# Gemin5 (Gem-associated protein 5) in Rattus norvegicus

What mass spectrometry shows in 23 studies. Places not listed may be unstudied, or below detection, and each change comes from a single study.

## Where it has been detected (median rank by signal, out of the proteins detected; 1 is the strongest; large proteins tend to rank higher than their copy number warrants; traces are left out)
  heart primordium  rank 640 of 7200 (1 study)
  PC12 cells  rank 690 of 3900 (1 study)
  primitive heart tube  rank 1100 of 7100 (1 study)
  INS-1E cells  rank 1400 of 10000 (1 study)
  astrocytes  rank 1300 of 3700 (1 study)
  Sertoli cells  rank 1600 of 4400 (1 study)
  spermatocytes  rank 1600 of 4300 (1 study)
  spermatids  rank 1700 of 4200 (1 study)
  thymus  rank 1800 of 3800 (1 study)
  INS-1 cells  rank 2600 of 5000 (1 study)
  frontal cortex  rank 3100 of 6700 (1 study)
  heart  rank 3400 of 6700 (1 study)
  cultured neuronal cells  rank 3300 of 6300 (1 study)
  cardiomyocytes  rank 3300 of 5500 (1 study)
  kidney  rank 4600 of 7600 (2 studies, 4000 to 5100)
  neurointermediate lobe of pituitary  rank 4700 of 7800 (1 study)
  NR8383 cells  rank 4100 of 6000 (1 study)
  hippocampus  rank 4900 of 8000 (3 studies, 3900 to 5100)
  bone marrow mesenchymal stromal cells  rank 5100 of 7300 (1 study)

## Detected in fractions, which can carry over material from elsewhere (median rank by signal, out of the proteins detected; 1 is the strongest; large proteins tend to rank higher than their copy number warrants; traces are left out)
  INS-1E cells, membranes  rank 950 of 9300 (1 study)
  INS-1E cells, nucleus  rank 1200 of 9300 (1 study)
  INS-1E cells, cytoplasm  rank 1500 of 6800 (1 study)

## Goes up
  Tbx18 transduction vs GFP transduction, in neonatal rat ventricular myocytes in culture: 1.4x (n=5)

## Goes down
  3 days of differentiation vs undifferentiated myoblasts, in membrane-enriched fraction of rat L6 myoblast cell line differentiated into myotubes: 1.5x (n=3)
  7-day myotubes vs undifferentiated myoblasts, in membrane-enriched fraction of rat L6 myoblast cell line differentiated into myotubes: 1.7x (n=3)
  cryoapplication spinal cord injury site vs intact (15 h), in spinal cord of adult Sprague-Dawley rats: 2.5x (n=2)

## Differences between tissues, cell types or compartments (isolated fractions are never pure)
  nucleus vs total lysate, in Rattus norvegicus INS-1E cells: 1.7x higher (n=3)

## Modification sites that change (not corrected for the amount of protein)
  S757 phosphorylation (D3ZGD0): thapsigargin vs untreated, in differentiated rat L6 myotubes: 2.1x higher (n=4)